Title: Pseudomonas putida PP_2161 (Chromosome partitioning protein ParA)

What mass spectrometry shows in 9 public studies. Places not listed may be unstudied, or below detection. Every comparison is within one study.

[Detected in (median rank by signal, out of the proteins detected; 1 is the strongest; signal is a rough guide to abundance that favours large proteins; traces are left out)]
cultured cells; no. 780 of 2000 (9 studies, middle half 500 to 880)

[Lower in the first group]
p-coumarate added to D-alanine and L-malate vs D-alanine and L-malate alone [engineered Pseudomonas putida KT2440 strain grown in M9 minimal medium]: 1.7x (n=3)
isoprenol vs no isoprenol [Pseudomonas putida KT2440 strain HGL0496 cultured in M9 glucose medium]: 1.7x (n=3)
isoprenol vs no isoprenol [Pseudomonas putida KT2440 strain HGL0500 cultured in M9 glucose medium]: 2.1x (n=3)
CRISPRi PP_0368+PP_0528+PP_0812 vs control strain [Pseudomonas putida KT2440 CRISPRi strains engineered for isoprenol production]: 6.1x (n=3)
acetate-evolved clone vs parental strain, both grown in 100 mM acetate [genome-reduced Pseudomonas putida KT2440 SEM1.4 cells grown on acetate minimal medium]: 2.1x (n=4)